== PRR5 Proline-rich protein 5, Homo sapiens ==

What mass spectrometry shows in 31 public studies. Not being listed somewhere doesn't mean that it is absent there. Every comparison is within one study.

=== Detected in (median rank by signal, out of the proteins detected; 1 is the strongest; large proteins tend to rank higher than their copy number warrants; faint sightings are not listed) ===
- Merkel cell carcinoma xenograft tumor (Homo sapiens with Mus musculus); #3900 of 11000 (1 study)
- HCT116 cells; #3500 of 7300 (2 studies, 600 to 6300)
- SK-MEL-28 cells; #5200 of 11000 (1 study)
- Huh7 cells; #5000 of 9000 (2 studies, 4700 to 5200)
- jejunal enterocytes; #4300 of 6200 (1 study)
- A549 cells; #4900 of 7900 (1 study)
- induced pluripotent stem cells; #4700 of 7100 (1 study)
- NCI-H660 cells; #5400 of 9500 (1 study)
- LS180 cells; #6400 of 11000 (1 study)
- HEK293 cells; #6100 of 9600 (2 studies, 5500 to 6700)
- 1321N1 cells; #7500 of 11000 (1 study)

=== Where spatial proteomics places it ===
- cytosol; NCI-H1975 cells

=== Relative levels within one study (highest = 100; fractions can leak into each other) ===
- pleura cancer cell lines 100, large intestine cancer cell lines 97, soft tissue cancer cell lines 78, esophagus cancer cell lines 59, down to ovary cancer cell lines 46
- SK-BR-3 cells 100, HCC1937 cells 86, HCC1569 cells 85, HCC1187 cells 83, down to MCF7 cells 49
- HCC1419 cells 100, MDA-MB-157 cells 81, HCC38 cells 79, BT-20 cells 77, down to MCF7 cells 58
- DND-41 cells 100, ALL-PO cells 90, COG-LL-402h cells 86, Kasumi-10 cells 84, down to SEM cells 24

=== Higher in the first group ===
- human A549 lung epithelial cells carrying an ISG15-promoter Renilla reporter (AIR cells) | IFN-beta deltaS13 10x vs mock | 2.2× (n=3)
- primary human CD4 T cells | 1000 U interferon-beta vs vehicle at time point 7 | 2.3× (n=4)
- human OMM2.5 uveal melanoma cells expressing Cas9 with a doxycycline-inducible CDS2 sgRNA | doxycycline-induced CDS2 knockout vs DMSO vehicle | 1.3× (n=3)
- in vitro differentiated human SGBS adipocytes | rosiglitazone vs DMSO (8 days) | 1.7× (n=3)

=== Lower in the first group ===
- embryoid bodies differentiated from human hi12 iPSCs vs human hi12 induced pluripotent stem cells | embryoid bodies vs iPSCs | 3.7× (n=3)
- human HEK293T cells | chronic heat stress 39 °C for 1 day vs 37 °C, Hsp90α knockout | 3.1× (n=3)
- human induced pluripotent stem cell-derived retinal pigment epithelium monolayers | 12 h after enzymatic dissociation vs undissociated monolayer | 1.4× (n=3)
- human induced pluripotent stem cell-derived retinal pigment epithelium monolayers | 48 h after enzymatic dissociation vs undissociated monolayer | 1.6× (n=3)

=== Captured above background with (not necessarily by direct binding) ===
- anti-HA pull-downs from human cultured cells arrested in mitosis with nocodazole and treated with BI-2536 | PLK1-3HA pull-down vs control pull-down | 5.3× (n=6)
- streptavidin pull-downs from human HEK293 T-REx cells expressing BirA*-FLAG fusions, induced with tetracycline and treated with biotin | EPHA2-BirA*-FLAG BioID vs YFP-BirA*-FLAG control | quantified only in EPHA2 BioID (n=3)

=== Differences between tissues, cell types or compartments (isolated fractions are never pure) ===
- Homo sapiens CD4+ T cells | nucleus vs cytosol, resting cells | 2.1× lower (n=3)
- Homo sapiens CD4+ T cells | membrane/organelle fraction vs cytosol, resting cells | 1.8× lower (n=3)
- Homo sapiens | HepG2 cells vs PH5CH hepatocytes | quantified only in HepG2 (n=3)

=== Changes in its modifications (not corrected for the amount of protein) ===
- S11 phosphorylation (P85299): human HaCaT cells | 10% serum (10 min) vs untreated | 2.5× higher (n=4)
- S11 phosphorylation (P85299): human MCF7 breast cancer cells | tamoxifen-resistant (TAMR) vs parental, both serum-starved and unstimulated | 6.5× higher (n=3)
- S11 phosphorylation (P85299): human pluripotent stem cells differentiating into cerebral organoids | 8 days vs 0 min of differentiation | 1.9× lower (n=4)
- S14 phosphorylation (P85299): human BT-474 cells | 10% serum (10 min) vs untreated | 3.9× lower (n=4)
- S14 phosphorylation (P85299): human DLD-1 cells | 10% serum (10 min) vs untreated | 3.1× lower (n=4)
- S14 phosphorylation (P85299): human ML-1 cells | 10% serum (10 min) vs untreated | 18× lower (n=4)
- S240 phosphorylation (P85299): human HEK293 cells | 14H SGK inhibitor vs DMSO, both with IGF1 | 1.7× higher (n=3)
- S240 phosphorylation (P85299): human PANC-1 pancreatic carcinoma cells | vvDD-IL2 vaccinia virus infection vs mock | 1.3× lower (n=4)
- S240 phosphorylation (P85299): human RPE-1 retinal pigment epithelial cells | DYRK1A(WT)-SFB overexpression vs parental | 2.6× higher (n=4)
- S240 phosphorylation (P85299): human RPE-1 retinal pigment epithelial cells | kinase-dead DYRK1A(K188R)-SFB vs wild-type DYRK1A-SFB overexpression | 1.9× lower (n=4)
- S254 phosphorylation (P85299): human A549-ACE2 cells | SARS-CoV-2 infection (24 h) vs mock | 1.8× higher (n=3)
- S254 phosphorylation (P85299): human HaCaT cells | 10% serum (10 min) vs untreated | 1.6× higher (n=4)
- S254 phosphorylation (P85299): differentiated human SGBS adipocytes at day 12 | 2 µM rosiglitazone vs solvent control | quantified only in rosiglitazone (n=4)
- S282 phosphorylation (P85299): differentiated human SGBS adipocytes at day 12 | 2 µM rosiglitazone vs solvent control | 7.8× higher (n=4)
- S310 phosphorylation (P85299): differentiated human SGBS adipocytes at day 12 | 2 µM rosiglitazone vs solvent control | 3.9× higher (n=4)
- S310 phosphorylation (P85299): differentiated human SGBS adipocytes at day 12 vs human SGBS preadipocytes | differentiated adipocytes (solvent) vs preadipocytes | 3.5× higher (n=4)
- T257 phosphorylation (P85299): differentiated human SGBS adipocytes at day 12 | 2 µM rosiglitazone vs solvent control | 4.6× higher (n=4)
- T336 phosphorylation (P85299): human skin-derived mast cells cultured from skin | SCF (30 min) vs untreated | quantified only in SCF 30 min (n=3)
- T336 phosphorylation (P85299): human skin-derived mast cells cultured from foreskin tissue | SCF (30 min) vs untreated | quantified only in SCF 30 min (n=3)